MVD Diphosphomevalonate decarboxylase in Homo sapiens (entries 1 to 269 of 808)

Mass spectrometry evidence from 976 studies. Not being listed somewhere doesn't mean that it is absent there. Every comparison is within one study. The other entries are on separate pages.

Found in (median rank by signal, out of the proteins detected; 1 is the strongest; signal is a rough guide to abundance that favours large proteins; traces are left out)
- cultured adipocytes	no. 120 of 6000 (1 study)
- intestinal organoid monolayers (Homo sapiens with microbial community)	no. 270 of 6300 (1 study)
- T-REx-293 cells	no. 510 of 8900 (1 study)
- CD4+ CAR-T cells	no. 490 of 5100 (1 study)
- CD8+ CAR-T cells	no. 610 of 6400 (1 study)
- mature monocyte-derived dendritic cells (Homo sapiens with human herpesvirus 1)	no. 490 of 3800 (1 study)
- SCaBER cells	no. 620 of 5400 (1 study)
- BT-474 cells	no. 690 of 5800 (4 studies, 640 to 1900)
- jejunal enteroids	no. 740 of 6700 (1 study)
- Huh-7 Lunet cells	no. 470 of 2700 (1 study)
- choroid plexus organoids	no. 750 of 6300 (1 study)
- iPSC-derived midbrain dopaminergic neurons	no. 840 of 6800 (2 studies, 820 to 860)
- intestinal epithelial cell monolayers	no. 760 of 5500 (1 study)
- colon cancer cells	no. 820 of 6100 (1 study)
- neuroepithelial stem cells	no. 600 of 3200 (1 study)
- blood	no. 630 of 3400 (1 study)
- mature monocyte-derived dendritic cells	no. 680 of 3800 (1 study)
- bronchial epithelial cells (Homo sapiens with Severe acute respiratory syndrome coronavirus 2)	no. 810 of 5400 (1 study)
- brain organoids (Homo sapiens with Oropouche virus)	no. 810 of 5200 (1 study)
- bronchial epithelial cells (Homo sapiens with Severe acute respiratory syndrome-related coronavirus)	no. 830 of 5400 (1 study)
- Calu-3 cells (Homo sapiens with Severe acute respiratory syndrome coronavirus 2)	no. 1000 of 7400 (4 studies, 890 to 1900)
- monocyte-derived mature dendritic cells (Homo sapiens with Human alphaherpesvirus 1)	no. 730 of 3900 (1 study)
- stratum corneum	no. 700 of 3500 (1 study)
- pancreatic β-like cell spheroids	no. 580 of 2400 (1 study)
- brown adipocytes	no. 660 of 3100 (1 study)
- Panc 10.05 cells	no. 890 of 5500 (1 study)
- iPSC-derived cortical neurons	no. 890 of 5500 (2 studies, 840 to 950)
- double-positive cells	no. 940 of 5800 (1 study)
- MDA-MB-468 cells	no. 920 of 5600 (5 studies, 750 to 1500)
- HUVEC-CS cells	no. 950 of 5900 (1 study)
- N/TERT keratinocytes	no. 850 of 4700 (1 study)
- COR-L24 cells	no. 1200 of 8500 (1 study)
- RC-K8 cells	no. 1100 of 7800 (1 study)
- SW1463 cells	no. 1200 of 8600 (1 study)
- monocyte-derived mature dendritic cells	no. 790 of 3900 (1 study)
- keratinocytes	no. 840 of 4100 (6 studies, 450 to 2800)
- enteroids	no. 1000 of 6300 (1 study)
- neurons	no. 1000 of 5800 (1 study)
- neural stem cells	no. 1200 of 8400 (2 studies, 860 to 1600)
- mature monocyte-derived dendritic cells (Homo sapiens with human herpesvirus 2)	no. 830 of 3800 (1 study)
- cervical squamous cell carcinoma cells	no. 1100 of 6300 (1 study)
- HFFF-TERT fibroblasts (Homo sapiens with human cytomegalovirus)	no. 1000 of 5800 (1 study)
- NT2-D1 cells	no. 950 of 4800 (1 study)
- fibroblasts (Homo sapiens with human cytomegalovirus)	no. 1100 of 6600 (1 study)
- 2-cell embryo	no. 1100 of 6100 (1 study)
- metastatic pancreatic ductal adenocarcinoma tumor	no. 1200 of 7000 (1 study)
- bronchial epithelial cells	no. 860 of 3700 (3 studies, 610 to 1600)
- HMy2.C1R cells	no. 1300 of 7700 (1 study)
- SK-MEL-147 cells	no. 1300 of 8000 (1 study)
- monocyte-derived mature dendritic cells (Homo sapiens with Human alphaherpesvirus 2)	no. 900 of 3900 (1 study)
- HBEC3-KT cells	no. 990 of 4600 (1 study)
- cerebral organoids	no. 1100 of 6100 (7 studies, 340 to 2400)
- GSC456 glioblastoma stem cells	no. 1200 of 7000 (1 study)
- epidermis of skin equivalent	no. 900 of 3700 (1 study)
- VL-17A cells	no. 1200 of 6100 (1 study)
- skin organoid epidermis	no. 1300 of 7100 (1 study)
- organotypic epidermis	no. 1200 of 6700 (1 study)
- liver spheroids	no. 1200 of 5900 (1 study)
- bone marrow mesenchymal stem cells	no. 950 of 4000 (3 studies, 650 to 1100)
- germinal vesicle oocytes	no. 1200 of 6000 (1 study)
- pancreatic stellate cells	no. 980 of 4200 (1 study)
- Ishikawa cells	no. 1100 of 5400 (2 studies, 820 to 1400)
- cortical organoids	no. 1100 of 4900 (4 studies, 540 to 1800)
- HFFF2 cells (Homo sapiens with Human betaherpesvirus 5)	no. 1300 of 6800 (1 study)
- telencephalic organoids	no. 1200 of 5900 (1 study)
- BLM cells	no. 1400 of 7700 (1 study)
- iPSC-derived astrocytes	no. 1300 of 6900 (3 studies, 980 to 3100)
- NCI-H1975 cells	no. 1200 of 5500 (2 studies, 820 to 1600)
- HepG2 cells	no. 1200 of 5800 (21 studies, middle half 1000 to 1500)
- limbal epithelial stem cells	no. 1000 of 4100 (1 study)
- primary hepatocytes	no. 1200 of 5400 (2 studies, 960 to 1400)
- iPSC-derived dopaminergic neurons	no. 1500 of 8800 (1 study)
- imBMEP-A cells	no. 990 of 3500 (1 study)
- white matter	no. 1000 of 3600 (3 studies, 870 to 1200)
- urothelial cells	no. 1500 of 7500 (1 study)
- OPM-2 cells	no. 1500 of 8100 (1 study)
- Caco-2 cells	no. 1200 of 4900 (6 studies, 700 to 1800)
- H460 cells	no. 1400 of 6500 (1 study)
- SCC13 cells	no. 1100 of 4400 (1 study)
- patient-derived tumoroids	no. 1400 of 6600 (1 study)
- MCF10A cells	no. 1200 of 4500 (10 studies, middle half 1000 to 1600)
- dermal microvascular endothelial cells	no. 1400 of 6700 (2 studies, 580 to 2300)
- pancreatic cancer cell lines	no. 1000 of 3500 (1 study)
- differentiated neural progenitor cells	no. 1400 of 5900 (1 study)
- urothelial cells (Homo sapiens with BK polyomavirus)	no. 1600 of 7500 (1 study)
- substantia nigra	no. 1300 of 5000 (2 studies, 1200 to 1300)
- brainstem	no. 1100 of 4000 (1 study)
- HMC3 cells	no. 1600 of 8200 (1 study)
- Huh7 cells	no. 1500 of 7200 (11 studies, middle half 750 to 2300)
- pancreatic duct-like organoids	no. 1300 of 5200 (2 studies, 1100 to 1600)
- Ramos cells	no. 1400 of 5500 (4 studies, 960 to 1600)
- iPSC-derived midbrain progenitor cells	no. 1500 of 6700 (1 study)
- hepatocytes	no. 1100 of 3500 (7 studies, 780 to 2700)
- Huh7 cells (Homo sapiens with SARS coronavirus)	no. 1500 of 6500 (1 study)
- low-grade serous ovarian cancer cells	no. 1100 of 3400 (1 study)
- MCF7 and T47D cells	no. 1600 of 7400 (1 study)
- prostate cancer organoids	no. 1600 of 7100 (1 study)
- CA1 region of hippocampus	no. 1400 of 5300 (1 study)
- red blood cells	no. 560 of 880 (2 studies)
- neural progenitor cells	no. 1400 of 5700 (5 studies, 910 to 3300)
- IMR-90 cells	no. 1600 of 7500 (1 study)
- SaOS-2 cells	no. 1600 of 7000 (1 study)
- anterior lens capsule	no. 1400 of 5500 (1 study)
- bile	no. 880 of 2000 (2 studies, 690 to 1100)
- Caco-2 cells (Homo sapiens with Severe acute respiratory syndrome coronavirus 2)	no. 1400 of 5100 (4 studies, 1300 to 1800)
- osteosarcoma cells	no. 1700 of 7100 (1 study)
- MCF-7 cells	no. 1400 of 4800 (28 studies, middle half 1100 to 1900)
- H1299 cells	no. 1700 of 7300 (3 studies, 1600 to 1700)
- sperm	no. 1100 of 3300 (8 studies, middle half 980 to 1300)
- iPSC-derived microglia	no. 1600 of 6500 (3 studies, 1400 to 1700)
- AC16 cells	no. 1600 of 6500 (2 studies)
- A549-hACE2 cells (Homo sapiens with Severe acute respiratory syndrome coronavirus 2)	no. 1600 of 6700 (1 study)
- LX-2 cells	no. 1700 of 7300 (2 studies, 1100 to 2300)
- granulosa cells	no. 1300 of 4000 (4 studies, 780 to 1800)
- DU145 cells	no. 1600 of 6200 (2 studies, 1500 to 1700)
- Calu-3 cells	no. 1700 of 7400 (2 studies, 880 to 2600)
- PL-21 cells	no. 1500 of 5700 (1 study)
- induced pluripotent stem cells	no. 1700 of 7500 (16 studies, middle half 1200 to 2100)
- iPSC-derived neurons	no. 1700 of 6800 (6 studies, 850 to 2500)
- iPSC-derived astrocytes (Homo sapiens with JC polyomavirus)	no. 1800 of 7600 (1 study)
- trophectoderm-like cells	no. 1900 of 8600 (1 study)
- OECM-1 cells	no. 1700 of 6700 (1 study)
- cholangiocytes	no. 1800 of 7500 (1 study)
- colon organoids	no. 1200 of 3300 (3 studies, 810 to 1800)
- NCI-H2030 cells	no. 1500 of 5600 (2 studies, 1400 to 1700)
- T cells	no. 1300 of 4200 (4 studies, 1300 to 2000)
- A549-hACE2 cells	no. 1700 of 6700 (1 study)
- blastocyst	no. 1600 of 5800 (1 study)
- liver	no. 1400 of 4700 (19 studies, middle half 1200 to 1800)
- rectal cancer	no. 1300 of 4000 (1 study)
- JeKo-1 cells	no. 1500 of 5500 (1 study)
- GAMG cells	no. 1700 of 7000 (2 studies, 970 to 2500)
- midbrain organoids	no. 1400 of 4400 (2 studies, 720 to 2000)
- Huh7 cells (Homo sapiens with MERS coronavirus)	no. 1700 of 6900 (1 study)
- C1R cells	no. 1000 of 2200 (1 study)
- liver sinusoidal endothelial cells	no. 1800 of 6800 (1 study)
- T47D cells	no. 1500 of 4800 (7 studies, 1000 to 2000)
- KM12SM cells	no. 1700 of 6700 (1 study)
- Ewing sarcoma cells	no. 1800 of 7300 (1 study)
- K562 cells	no. 1700 of 6100 (21 studies, middle half 1400 to 1900)
- SU-DIPGXIII cells	no. 1100 of 2600 (1 study)
- brain	no. 1500 of 4900 (4 studies, 760 to 2600)
- iPSC-derived podocytes	no. 1300 of 3400 (1 study)
- osteoblasts	no. 1800 of 7100 (1 study)
- skin	no. 1300 of 3700 (7 studies, 490 to 1900)
- SK-MEL-239 cells	no. 1500 of 4700 (1 study)
- SW1990 cells	no. 1800 of 7000 (1 study)
- T2 cells	no. 1500 of 4700 (1 study)
- frontal lobe	no. 1200 of 3000 (1 study)
- induced neurons	no. 1800 of 6400 (5 studies, 1300 to 3200)
- differentiated neurons	no. 1200 of 3200 (1 study)
- SK-OV-3 cells	no. 1500 of 4900 (2 studies, 1200 to 1900)
- LGG275 astrocytoma cells	no. 1600 of 5300 (1 study)
- lymphoma cell lines	no. 2100 of 9100 (1 study)
- cardiac fibroblasts	no. 1400 of 3900 (1 study)
- LS174T cells	no. 1500 of 4700 (2 studies, 980 to 2100)
- SiHa cells (Homo sapiens with Human papillomavirus type 16)	no. 1400 of 3900 (1 study)
- H9 embryonic stem cells	no. 1500 of 4600 (1 study)
- mesenchymal stem cells	no. 1900 of 6900 (2 studies, 1800 to 1900)
- skeletal muscle myotubes	no. 1400 of 3600 (1 study)
- HCT116 cells	no. 1700 of 5400 (31 studies, middle half 1200 to 2200)
- LP-1 cells	no. 2100 of 8100 (1 study)
- intestine	no. 1200 of 2600 (1 study)
- cytotrophoblast progenitor cells	no. 1200 of 2900 (1 study)
- OVCAR-8 cells	no. 1800 of 6300 (2 studies, 1200 to 2400)
- OKF6/TERT1 cells	no. 1500 of 4100 (1 study)
- A431 cells	no. 2000 of 7900 (3 studies, 1200 to 5500)
- luminal progenitor cells	no. 1800 of 5800 (1 study)
- C3A cells	no. 1400 of 3400 (1 study)
- HFFF2 cells	no. 1900 of 6700 (1 study)
- microglia	no. 2000 of 7200 (1 study)
- Jurkat cells	no. 1900 of 6500 (15 studies, middle half 1700 to 2400)
- NCI-H292 cells	no. 1800 of 6000 (1 study)
- H441 cells	no. 2100 of 7700 (2 studies)
- SK-MEL-2 cells	no. 1900 of 6600 (1 study)
- RPMI-8226 cells	no. 1900 of 6200 (2 studies, 1300 to 2400)
- lentoid bodies	no. 2200 of 8700 (1 study)
- EGI-1 cells	no. 1800 of 5800 (1 study)
- THP-1 macrophages (Homo sapiens with Vaccinia virus)	no. 2000 of 7200 (1 study)
- small airway	no. 1200 of 2600 (1 study)
- monocyte-derived macrophages	no. 1800 of 5700 (7 studies, 1200 to 3900)
- adrenal gland	no. 2000 of 6900 (2 studies, 1900 to 2100)
- prostate tumor orthograft (Homo sapiens with Mus musculus)	no. 1300 of 3000 (1 study)
- iPSC-derived neural cells	no. 2200 of 8300 (1 study)
- tumor pericytes	no. 1800 of 5600 (1 study)
- AML cells	no. 1800 of 5700 (2 studies, 1000 to 2600)
- trophectoderm stem cells	no. 1300 of 3000 (1 study)
- lung tumor	no. 2000 of 6600 (3 studies, 1300 to 3700)
- HAP1 cells	no. 2000 of 7100 (11 studies, middle half 1800 to 2500)
- OCI-Ly1 cells	no. 2200 of 7900 (1 study)
- iPSC-derived neuronal cells	no. 2100 of 7600 (1 study)
- A-498 cells	no. 2100 of 7400 (1 study)
- middle temporal gyrus	no. 1400 of 3200 (1 study)
- MO3.13 cells	no. 1000 of 1700 (1 study)
- glioma stem cells	no. 2100 of 7000 (3 studies, 2000 to 2100)
- MKN cells	no. 1200 of 2200 (1 study)
- lymphoblastoid cells	no. 1500 of 3600 (2 studies, 1300 to 1600)
- HCC1937 cells	no. 1600 of 4100 (1 study)
- frontal cortex	no. 1600 of 4100 (3 studies, 1100 to 2200)
- LS180 cells	no. 2600 of 11000 (1 study)
- RERF-LC-KJ cells	no. 1400 of 3300 (1 study)
- articular chondrocytes	no. 2100 of 7200 (1 study)
- cortical neurons	no. 1200 of 2200 (1 study)
- iPSC-derived cardiomyocytes	no. 1900 of 6000 (5 studies, 1200 to 3900)
- NCI-H838 cells	no. 1400 of 3100 (1 study)
- liver metastasis	no. 2100 of 7000 (1 study)
- HFFF-TERT fibroblasts	no. 2100 of 6900 (2 studies, 2000 to 2100)
- sensorimotor cortex	no. 1400 of 3200 (1 study)
- Mast97 cells	no. 2400 of 8700 (1 study)
- A673 cells	no. 1900 of 5900 (2 studies, 1400 to 2400)
- CD4+ T cells	no. 2200 of 7700 (2 studies, 1700 to 2700)
- hepatic progenitor cells	no. 1500 of 3400 (1 study)
- MDA-MB-415 cells	no. 1600 of 4000 (1 study)
- mammary epithelial and breast cancer cell lines	no. 1700 of 4300 (1 study)
- Flp-In 293 cells	no. 2200 of 7700 (1 study)
- placenta barrier model	no. 2100 of 7000 (1 study)
- bronchoalveolar lavage fluid	no. 1400 of 3200 (2 studies, 960 to 1900)
- AMO-1 cells	no. 1600 of 3900 (2 studies, 1400 to 1800)
- foreskin fibroblasts	no. 1800 of 5100 (2 studies, 970 to 2700)
- HEK293 Flp-In cells	no. 2400 of 8400 (1 study)
- blood platelets	no. 1600 of 3700 (2 studies, 1300 to 1800)
- medulloblastoma tumor	no. 2300 of 8300 (1 study)
- H1688 cells	no. 1200 of 2200 (1 study)
- HT-1080 cells	no. 1800 of 5000 (5 studies, 1600 to 3300)
- U2OS cells	no. 2100 of 6500 (14 studies, middle half 1400 to 3000)
- CuFi-5 cells	no. 1600 of 3700 (1 study)
- TT cells	no. 2300 of 8100 (1 study)
- NCI-H1568 cells	no. 2200 of 7200 (1 study)
- RCC4 cells	no. 2100 of 6300 (1 study)
- KM12C cells	no. 2100 of 6800 (1 study)
- TEX cells	no. 2200 of 6800 (1 study)
- KGN cells	no. 1800 of 4600 (2 studies, 900 to 2600)
- ARPE-19 cells	no. 2100 of 6600 (2 studies, 1400 to 2900)
- QBI-293 cells	no. 2200 of 7000 (1 study)
- Capan-2 cells	no. 1300 of 2400 (3 studies, 1100 to 2300)
- olfactory bulb	no. 1500 of 3300 (1 study)
- colorectal cancer organoids	no. 1800 of 4600 (4 studies, 560 to 2200)
- IGROV1 cells	no. 1900 of 5200 (1 study)
- iPS cells	no. 2300 of 7100 (2 studies, 2100 to 2400)
- adipocytes	no. 1600 of 3700 (2 studies, 520 to 2800)
- colorectal adenoma	no. 1900 of 5200 (2 studies, 1600 to 2300)
- lung	no. 2100 of 5800 (5 studies, 1800 to 2700)
- Merkel cell carcinoma xenograft tumor (Homo sapiens with Mus musculus)	no. 2800 of 11000 (1 study)
- OV81.2 cells	no. 2300 of 7200 (1 study)
- bone marrow plasma cells	no. 2100 of 5900 (1 study)
- SKOV3-IP1 cells	no. 2200 of 6300 (1 study)
- JHOC-5 cells	no. 2200 of 6900 (2 studies, 1800 to 2700)
- hippocampal graft (Homo sapiens with Mus musculus)	no. 2400 of 7600 (1 study)
- prefrontal cortex	no. 1900 of 5100 (2 studies, 1000 to 2800)
- 3D bone model	no. 1600 of 3300 (1 study)
- AsPC-1 cells	no. 2000 of 5300 (2 studies, 1100 to 2900)
- cancer cell lines	no. 2300 of 6900 (2 studies, 2200 to 2400)
- giant cell tumor of bone cells	no. 2300 of 7000 (1 study)
- JJN-3 cells	no. 2500 of 8400 (1 study)
- brain microvascular endothelial cells	no. 1900 of 4900 (5 studies, 1300 to 2100)
- SGBS preadipocytes	no. 1400 of 2600 (1 study)
- glioblastoma cells	no. 2300 of 6800 (4 studies, 2200 to 2500)
- hTERT RPE-1 cells	no. 2400 of 7800 (2 studies, 1600 to 3300)
- iPSC-derived endothelial cells	no. 2300 of 6700 (1 study)
- semen	no. 1200 of 1800 (1 study)
- gingival fibroblasts (Homo sapiens with Human alphaherpesvirus 1)	no. 2000 of 5200 (1 study)
- iPSC-derived macrophages	no. 1900 of 4500 (4 studies, 1200 to 3600)
- LNCaP AI cells	no. 2300 of 6700 (1 study)
- BT-549 cells	no. 2100 of 5900 (4 studies, 1200 to 3300)
- T24 cells	no. 1800 of 4400 (4 studies, 1100 to 2200)
- iPSC-derived cardiomyocyte differentiation culture	no. 1800 of 4400 (1 study)
- fibroblasts	no. 2300 of 6800 (5 studies, 1900 to 3100)
- bone marrow mesenchymal progenitor cells	no. 1700 of 3500 (1 study)
- Huh7 cells (Homo sapiens with Severe acute respiratory syndrome coronavirus 2)	no. 2200 of 5900 (2 studies, 2000 to 2300)